**GSK3B-interacting protein (Gskip) in Mus musculus**

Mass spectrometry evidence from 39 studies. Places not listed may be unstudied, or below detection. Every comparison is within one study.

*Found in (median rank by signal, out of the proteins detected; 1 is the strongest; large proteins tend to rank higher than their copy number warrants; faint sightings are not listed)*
C2C12 myotubes — rank 1500 of 3600 (1 study)
sciatic nerve — rank 3000 of 6700 (4 studies, 2000 to 4000)
nucleus accumbens — rank 2800 of 5400 (1 study)
dorsal root ganglion — rank 3600 of 8800 (2 studies, 3100 to 4100)
brain — rank 3300 of 6300 (6 studies, 2300 to 4600)
iKras PDAC cells — rank 3000 of 5100 (1 study)
cortex — rank 3500 of 6700 (1 study)
CD4+ T cells — rank 3300 of 5500 (2 studies, 3300 to 3400)
hippocampus — rank 3600 of 6200 (4 studies, 3200 to 4100)
cerebral cortex — rank 3700 of 6800 (3 studies, 3300 to 4600)
mast cells — rank 3800 of 6600 (1 study)
intestine — rank 4200 of 7800 (2 studies, 3400 to 5000)
hypothalamus — rank 3800 of 6300 (3 studies, 3500 to 4200)
cerebellum — rank 4100 of 6500 (2 studies, 4000 to 4200)
embryonic fibroblasts — rank 4600 of 7700 (2 studies, 3900 to 5200)
Th2 cells — rank 4700 of 7200 (1 study)
MIN6 cells — rank 5000 of 8300 (1 study)
T cells — rank 4800 of 7400 (1 study)
gonadal white adipocytes — rank 5200 of 7600 (1 study)
spleen — rank 5800 of 8700 (2 studies, 5300 to 6200)
spinal cord macrophages — rank 5700 of 8400 (1 study)

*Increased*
activated vs naive — primary B cells from mouse lymph nodes — quantified only in Activated control (n=3)
4 weeks vs 1 week of age — brain of C57BL/6J mice — 2.6x (n=9)
IL-4 and IL-33 vs untreated — cultured primary mouse mast cells — 1.8x (n=4)
IgE, IL-4 and IL-33 vs untreated — cultured primary mouse mast cells — 1.5x (n=4)

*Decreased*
24 h 2D culture of primary hepatocytes vs whole liver — primary hepatocytes isolated from liver of adult male C57BL/6NTac mice and 2D-cultured vs liver of adult male C57BL/6NTac mice — 2x (n=8)

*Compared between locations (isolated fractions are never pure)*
dorsal spinal cord vs dorsal root ganglia — Mus musculus — 1.6x lower (n=6)